**RPLP2 – Large ribosomal subunit protein P2 in Macaca fascicularis**

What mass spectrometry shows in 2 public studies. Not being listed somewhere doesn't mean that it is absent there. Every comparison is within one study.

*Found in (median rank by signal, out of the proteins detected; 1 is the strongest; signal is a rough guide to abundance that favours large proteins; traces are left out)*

spinal cord  rank 700 of 5200 (1 study)
cerebral cortex  rank 810 of 5300 (1 study)
liver  rank 780 of 4300 (1 study)